# Cricetulus griseus I79_003416 – RRP12-like protein

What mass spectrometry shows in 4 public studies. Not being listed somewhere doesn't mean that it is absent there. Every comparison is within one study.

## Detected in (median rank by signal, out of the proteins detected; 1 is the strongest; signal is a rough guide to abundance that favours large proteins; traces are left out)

- CHO-K1GS cells: rank 350 of 4700 (1 study)
- CHO-K1 cells: rank 430 of 4400 (3 studies, 400 to 1100)
- V79 cells: rank 1000 of 2200 (1 study)